== Calsyntenin-1 (CLSTN1), Homo sapiens (entries 1 to 245 of 490) ==

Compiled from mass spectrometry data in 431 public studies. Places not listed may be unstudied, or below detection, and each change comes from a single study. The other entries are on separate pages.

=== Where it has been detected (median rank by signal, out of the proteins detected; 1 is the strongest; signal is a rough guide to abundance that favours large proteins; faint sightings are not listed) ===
aqueous humor	no. 44 of 700 (7 studies, 27 to 75)
vitreous humor	no. 56 of 600 (4 studies, 21 to 120)
cerebrospinal fluid	no. 65 of 720 (33 studies, middle half 43 to 71)
3D bone model	no. 220 of 3300 (1 study)
kidney organoids	no. 230 of 3500 (1 study)
nucleus pulposus	no. 160 of 830 (1 study)
NP/inner annulus fibrosus	no. 180 of 990 (1 study)
inner annulus fibrosus	no. 220 of 970 (1 study)
amniotic fluid	no. 320 of 1700 (2 studies, 310 to 330)
semen	no. 210 of 720 (1 study)
iPSC-derived retinal pigment epithelium	no. 900 of 7600 (1 study)
pancreatic cancer cell lines	no. 670 of 3500 (1 study)
3D intestinal model	no. 370 of 1100 (1 study)
cerebral cortex	no. 850 of 4600 (6 studies, 390 to 1400)
outer annulus fibrosus	no. 490 of 1500 (1 study)
prefrontal cortex	no. 940 of 5100 (2 studies, 800 to 1100)
subplate	no. 380 of 830 (1 study)
hippocampal graft (Homo sapiens with Mus musculus)	no. 1200 of 7600 (1 study)
dorsal subventricular zone	no. 410 of 770 (1 study)
follicular fluid	no. 490 of 980 (1 study)
medulloblastoma tumor	no. 1500 of 8300 (1 study)
striatum	no. 480 of 840 (1 study)
frontal cortex	no. 1000 of 3700 (5 studies, 650 to 2000)
CA1 region of hippocampus	no. 1200 of 5300 (1 study)
urine	no. 790 of 2100 (6 studies, 320 to 1200)
dorsolateral prefrontal cortex	no. 940 of 2800 (1 study)
premotor cortex	no. 1100 of 3700 (1 study)
white matter	no. 1300 of 4700 (2 studies, 1100 to 1400)
blood plasma	no. 540 of 840 (5 studies, 71 to 810)
meninges	no. 980 of 2800 (2 studies, 510 to 1400)
lateral ganglionic eminence	no. 520 of 770 (1 study)
hippocampus	no. 1200 of 4100 (4 studies, 1200 to 1700)
cerebellar white matter	no. 600 of 890 (1 study)
temporal cortex	no. 1500 of 4800 (2 studies, 1400 to 1500)
OCI-Ly1 cells	no. 1900 of 7900 (1 study)
parietal cortex	no. 1300 of 3700 (1 study)
blood platelets	no. 1400 of 4100 (1 study)
surgical drain fluid	no. 920 of 1700 (1 study)
endometrium	no. 1400 of 4000 (1 study)
LNCaP cells	no. 1900 of 6700 (3 studies, 1800 to 5600)
blood serum	no. 860 of 1300 (1 study)
drain fluid	no. 920 of 1500 (1 study)
PC-3 cells	no. 2000 of 6900 (3 studies, 1700 to 6300)
choroid plexus organoids	no. 2000 of 6300 (1 study)
occipital cortex	no. 1600 of 3800 (1 study)
ovarian carcinoma	no. 1800 of 4400 (1 study)
dentate gyrus	no. 1900 of 4900 (1 study)
midbrain organoids	no. 1800 of 4400 (2 studies, 1700 to 1800)
prostate tumor orthograft (Homo sapiens with Mus musculus)	no. 1500 of 3000 (1 study)
perirhinal cortex	no. 1900 of 4900 (1 study)
entorhinal cortex	no. 2000 of 4800 (1 study)
N/TERT-1 keratinocytes	no. 2400 of 6900 (1 study)
medulloblastoma	no. 2600 of 7700 (2 studies, 1500 to 3700)
cerebral organoids	no. 2600 of 7200 (4 studies, 750 to 4300)
temporal lobe	no. 1900 of 3800 (1 study)
metastatic pancreatic ductal adenocarcinoma tumor	no. 2600 of 7000 (1 study)
ARPE-19 cells	no. 2900 of 8300 (1 study)
Caco-2 cells	no. 2700 of 7100 (2 studies, 670 to 4700)
pancreatic tumor	no. 2900 of 8200 (2 studies, 2200 to 3700)
frontal lobe	no. 1800 of 3000 (1 study)
substantia nigra	no. 2400 of 5000 (2 studies, 1900 to 2800)
U-87 MG cells	no. 1700 of 2500 (1 study)
middle temporal gyrus	no. 1900 of 3200 (1 study)
tear fluid	no. 1900 of 3200 (2 studies, 1800 to 2000)
pancreas	no. 2700 of 6400 (2 studies, 1600 to 3900)
proximal tubular epithelial cells	no. 2700 of 6400 (1 study)
sensorimotor cortex	no. 2000 of 3200 (1 study)
keratinocytes	no. 2400 of 4900 (1 study)
pancreatic neuroendocrine neoplasm	no. 2900 of 7000 (1 study)
olfactory bulb	no. 2000 of 3300 (1 study)
glioblastoma tumor	no. 2000 of 3100 (1 study)
brain	no. 2400 of 4500 (4 studies, 1500 to 2800)
nasal mucosa	no. 2300 of 4000 (1 study)
microglia	no. 3200 of 7200 (1 study)
bronchial epithelial cells (Homo sapiens with Severe acute respiratory syndrome coronavirus 2)	no. 2700 of 5400 (1 study)
breast tumor	no. 2800 of 5800 (2 studies, 2500 to 3200)
iPSC-derived midbrain progenitor cells	no. 3100 of 6700 (1 study)
motor cortex	no. 2100 of 3000 (1 study)
Merkel cell carcinoma xenograft tumor (Homo sapiens with Mus musculus)	no. 4000 of 11000 (1 study)
Hs 578T cells	no. 3000 of 5800 (1 study)
tumor	no. 3200 of 6200 (1 study)
cortical organoids	no. 3000 of 5500 (2 studies, 2500 to 3400)
PEO1 cells	no. 3200 of 6300 (1 study)
hESC-derived organoids	no. 3400 of 7200 (1 study)
sperm	no. 3200 of 6300 (2 studies, 2600 to 3800)
SU.86.86 cells	no. 3600 of 7900 (1 study)
cerebellum	no. 2500 of 3800 (3 studies, 1600 to 2600)
embryoid bodies	no. 3500 of 7200 (1 study)
breast	no. 3600 of 7300 (1 study)
telencephalic organoids	no. 3200 of 5900 (1 study)
kidney tubular epithelial cells	no. 4000 of 9200 (1 study)
kidney	no. 3400 of 6400 (1 study)
intestinal epithelial cell monolayers	no. 3100 of 5500 (1 study)
brainstem	no. 2700 of 4000 (1 study)
K029A cells	no. 3500 of 6600 (1 study)
foreskin fibroblasts	no. 3700 of 7200 (1 study)
urothelial cells (Homo sapiens with BK polyomavirus)	no. 3800 of 7500 (1 study)
OV231 cells	no. 3700 of 7200 (1 study)
OVCAR-8 cells	no. 3600 of 6600 (1 study)
prostate cancer cells	no. 4000 of 8400 (2 studies, 2100 to 6000)
induced pluripotent stem cells	no. 3900 of 7700 (4 studies, 3600 to 4400)
A375 cells	no. 4200 of 9000 (1 study)
LNCaP AI cells	no. 3600 of 6700 (1 study)
ovarian tumor	no. 4000 of 8100 (2 studies, 3200 to 4700)
induced neurons	no. 3900 of 7600 (3 studies, 3200 to 4900)
MRC-5 cells	no. 3400 of 5900 (1 study)
lung	no. 4400 of 9800 (2 studies, 4300 to 4500)
iPSC-derived dopaminergic neurons	no. 4200 of 8800 (1 study)
valve interstitial cells	no. 3900 of 7600 (1 study)
urothelial cells	no. 3900 of 7500 (1 study)
NCI-H660 cells	no. 4400 of 9500 (1 study)
SK-MEL-28 cells	no. 4700 of 11000 (1 study)
brain organoids (Homo sapiens with Oropouche virus)	no. 3300 of 5200 (1 study)
stem cell-derived cerebral organoids	no. 3400 of 5600 (1 study)
embryonic stem cells	no. 4200 of 8100 (4 studies, 3500 to 5300)
U2OS cells	no. 3600 of 6100 (2 studies, 2800 to 4500)
bile duct	no. 3200 of 4600 (1 study)
glioblastoma cells	no. 4000 of 7200 (3 studies, 2500 to 6200)
HepG2 cells	no. 3700 of 6300 (2 studies, 2800 to 4700)
pleura	no. 3500 of 5500 (1 study)
bronchial epithelial cells (Homo sapiens with Severe acute respiratory syndrome-related coronavirus)	no. 3500 of 5400 (1 study)
MRC-5 cells (Homo sapiens with Simian adenovirus Y25 with Severe acute respiratory syndrome coronavirus 2)	no. 3600 of 5900 (1 study)
iPSC-derived neural cells	no. 4300 of 8300 (1 study)
hTERT RPE-1 cells	no. 4200 of 7800 (2 studies, 3700 to 4600)
BT-20 cells	no. 4300 of 8100 (1 study)
placenta barrier model	no. 4000 of 7000 (1 study)
HEK293T cells	no. 4300 of 7800 (3 studies, 3100 to 5400)
D283 Med cells	no. 4800 of 9600 (1 study)
Calu-3 cells	no. 4200 of 7400 (1 study)
pericytes (Homo sapiens with Severe acute respiratory syndrome coronavirus 2)	no. 4000 of 6500 (1 study)
MDA-MB-231 cells	no. 4400 of 7900 (2 studies, 3400 to 5300)
OVCAR-3 cells	no. 4600 of 8700 (2 studies, 3500 to 5800)
thoracic aorta	no. 4100 of 6800 (1 study)
iPSC-derived astrocytes (Homo sapiens with JC polyomavirus)	no. 4300 of 7600 (1 study)
KYSE-270 cells	no. 4500 of 8300 (1 study)
HT-1080 cells	no. 4700 of 8900 (1 study)
HFFF2 cells	no. 4100 of 6700 (1 study)
pericytes (Homo sapiens with Human immunodeficiency virus 1 with Severe acute respiratory syndrome coronavirus 2)	no. 4100 of 6500 (1 study)
mesenchymal stem cells	no. 4000 of 6300 (1 study)
renal proximal tubular epithelial cells	no. 4500 of 7500 (1 study)
SH-SY5Y cells	no. 4800 of 8500 (2 studies, 4200 to 5300)
iPSC-derived neuronal cells	no. 4500 of 7600 (1 study)
HEK293 Flp-In cells	no. 4800 of 8400 (1 study)
SaOS-2 cells	no. 4400 of 7000 (1 study)
fibroblasts (Homo sapiens with Human betaherpesvirus 5)	no. 4300 of 6900 (1 study)
Ramos cells	no. 4400 of 6800 (1 study)
RKO cells	no. 4400 of 7000 (1 study)
head and neck squamous cell carcinoma tumor	no. 5100 of 9200 (1 study)
LS1034 cells	no. 4700 of 7900 (1 study)
renal proximal tubular epithelial cells (Homo sapiens with BK polyomavirus)	no. 4600 of 7500 (1 study)
1BR3-hTERT cells	no. 4600 of 7400 (1 study)
HCT116 cells	no. 5100 of 9000 (3 studies, 4100 to 6400)
Calu-3 cells (Homo sapiens with Severe acute respiratory syndrome coronavirus 2)	no. 4700 of 7400 (1 study)
CD4+ T cells	no. 4800 of 7700 (2 studies, 4400 to 5200)
pericytes	no. 4400 of 6500 (1 study)
kidney tubulointerstitium	no. 4600 of 6800 (1 study)
colorectal tumor	no. 5500 of 10000 (1 study)
mesangial cells	no. 4600 of 6800 (1 study)
trophectoderm-like cells	no. 5200 of 8600 (1 study)
BT-549 cells	no. 4800 of 7200 (2 studies, 4700 to 4800)
Caco-2 cells (Homo sapiens with Severe acute respiratory syndrome coronavirus 2)	no. 4800 of 7400 (1 study)
LM2 cells	no. 4700 of 7100 (1 study)
liver metastasis	no. 4700 of 7000 (1 study)
fibroblasts	no. 4900 of 7500 (2 studies, 4800 to 4900)
peripheral blood mononuclear cells	no. 4600 of 6600 (1 study)
colon organoids	no. 4900 of 7500 (1 study)
PANC-1 cells	no. 5300 of 8400 (1 study)
mammary xenograft tumor (Homo sapiens with Mus musculus)	no. 5200 of 8100 (1 study)
Jurkat cells	no. 5200 of 8100 (2 studies, 4900 to 5500)
prostate cancer organoids	no. 4900 of 7100 (1 study)
fibroblasts (Homo sapiens with Murine respirovirus)	no. 5000 of 7300 (1 study)
HEK293 cells	no. 5400 of 8600 (4 studies, 4100 to 6800)
Ewing sarcoma cells	no. 5100 of 7300 (1 study)
endothelial colony forming cells	no. 5400 of 8300 (1 study)
melanoma cells	no. 5200 of 7400 (1 study)
SEM cells	no. 5400 of 8100 (1 study)
Flp-In T-REx 293 cells	no. 5600 of 8300 (1 study)
HAP1 cells	no. 5600 of 8300 (2 studies, 4600 to 6600)
lentoid bodies	no. 5700 of 8700 (1 study)
COR-L24 cells	no. 5700 of 8500 (1 study)
HT-29 cells	no. 5900 of 9100 (3 studies, 2700 to 6700)
HMC3 cells	no. 5600 of 8200 (1 study)
1321N1 cells	no. 6600 of 11000 (1 study)
T-REx-293 cells	no. 6100 of 8900 (1 study)
Huh7 cells	no. 6600 of 10000 (2 studies, 6500 to 6700)
MDA-MB-468 cells	no. 7200 of 11000 (1 study)

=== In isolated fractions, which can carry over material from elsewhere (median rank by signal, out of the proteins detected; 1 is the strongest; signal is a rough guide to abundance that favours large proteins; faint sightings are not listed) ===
BxPC-3 cells, culture medium	no. 1 of 2600 (1 study)
HEK293T cells, culture medium	no. 2 of 1600 (1 study)
HEK293 cells, culture medium	no. 4 of 2500 (1 study)
NB-19 cells, culture medium	no. 3 of 750 (1 study)
colorectal cancer organoids, culture medium	no. 7 of 3700 (1 study)
A431 cells, culture medium	no. 5 of 1100 (1 study)
HCC4018 cells, culture medium	no. 6 of 1500 (1 study)
HCC4006 cells, culture medium	no. 5 of 850 (1 study)
HBEC34-KT cells, culture medium	no. 8 of 1400 (1 study)
Kelly cells, culture medium	no. 6 of 690 (1 study)
WI-26 fibroblasts, culture medium	no. 12 of 2000 (1 study)
HT-29 cells, culture medium	no. 15 of 2200 (1 study)
keratinocytes, culture medium	no. 12 of 1400 (2 studies, 12 to 13)
HCC4011 cells, culture medium	no. 10 of 850 (1 study)
iPSC-derived astrocytes, culture medium	no. 22 of 3100 (1 study)
RPE-1 cells, culture medium	no. 10 of 410 (1 study)
LS1034 cells, culture medium	no. 38 of 5700 (1 study)
HNSCC cell lines, culture medium	no. 28 of 3000 (1 study)
RKO cells, culture medium	no. 24 of 2200 (1 study)
KM12L4a cells, culture medium	no. 27 of 2700 (1 study)
NCI-H2081 cells, culture medium	no. 20 of 1400 (1 study)
HCT116 cells, culture medium	no. 26 of 2400 (2 studies, 22 to 31)
lung cancer cell lines, culture medium	no. 35 of 4100 (1 study)
A549 cells, culture medium	no. 24 of 1400 (3 studies, 14 to 71)
HT-29 cells, extracellular vesicles	no. 33 of 2300 (1 study)
pancreatic cancer cell lines, culture medium	no. 38 of 2900 (2 studies, 33 to 42)
COLO 205 cells, culture medium	no. 35 of 2200 (1 study)
HaCaT cells, culture medium	no. 25 of 1100 (3 studies, 10 to 42)
MDA-MB-231 cells, culture medium	no. 37 of 2300 (4 studies, 20 to 52)
AsPC-1 cells, culture medium	no. 28 of 1300 (1 study)
MIA PaCa-2 cells, culture medium	no. 40 of 2500 (3 studies, 13 to 42)
SUIT-2 cells, culture medium	no. 35 of 1900 (1 study)
H1975 cells, culture medium	no. 25 of 920 (2 studies, 6 to 44)
H3255 cells, culture medium	no. 24 of 840 (1 study)
colorectal cancer cell lines, culture medium	no. 54 of 4100 (1 study)
endometrial stromal cells, culture medium	no. 23 of 620 (1 study)
PANC-1 cells, culture medium	no. 38 of 1600 (3 studies, 11 to 55)
iPSC-derived cardiomyocytes, culture medium	no. 38 of 1500 (1 study)
SW480 cells, culture medium	no. 63 of 3700 (2 studies, 53 to 73)
1411H cells, culture medium	no. 33 of 990 (1 study)
cerebrospinal fluid, bead-enriched fraction	no. 32 of 880 (1 study)
N/TERT keratinocytes, culture medium	no. 33 of 740 (1 study)
brain microvascular endothelial cells, culture medium	no. 51 of 1700 (1 study)
MCF-7 cells, culture medium	no. 30 of 580 (1 study)
Man-13 embryonic stem cells, culture medium	no. 60 of 2300 (1 study)
aqueous humor, depleted of abundant proteins	no. 29 of 530 (1 study)
U251 cells, culture medium	no. 18 of 200 (1 study)
hTERT-RPE1 cells, culture medium	no. 32 of 540 (1 study)
vitreous humor, depleted of abundant proteins	no. 20 of 210 (1 study)
MT-2 cells, culture medium (Homo sapiens with human T-lymphotropic virus 1)	no. 40 of 830 (1 study)
H522 cells, culture medium	no. 50 of 1300 (1 study)
Capan-2 cells, culture medium	no. 34 of 560 (1 study)
pancreatic ductal adenocarcinoma cells, secretome	no. 80 of 3100 (1 study)
MDA-MB-468 cells, culture medium	no. 71 of 2400 (1 study)
JEG-3 cells, extracellular vesicles	no. 63 of 1600 (1 study)
cerebrospinal fluid, depleted of abundant proteins	no. 42 of 730 (4 studies, 23 to 63)
cerebral organoids, extracellular vesicles	no. 56 of 1300 (1 study)
dental pulp stem cells, culture medium	no. 77 of 2300 (1 study)
bone marrow mesenchymal stromal cells, culture medium	no. 72 of 1900 (1 study)